**ITGAD (Integrin alpha-D) in Homo sapiens [Q13349]**

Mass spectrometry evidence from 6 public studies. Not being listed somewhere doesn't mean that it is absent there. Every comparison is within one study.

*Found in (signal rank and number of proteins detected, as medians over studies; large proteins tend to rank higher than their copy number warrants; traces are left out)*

- monocyte-derived macrophages	rank 2200 of 6300 (2 studies, 1300 to 3200)
- anterior lens capsule	rank 2400 of 5500 (1 study)
- pelvis bone marrow	rank 2900 of 5500 (1 study)

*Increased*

- human induced pluripotent stem cells 201B7 vs human dermal fibroblasts HDF1388 in culture | iPSC 201B7 vs parental dermal fibroblasts | quantified only in iPSC (n=3)

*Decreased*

- human NCI-H1944 lung adenocarcinoma cells | IFN-γ (48 h) vs no IFN-γ, both with PTP4A1 siRNA | 2× (n=3)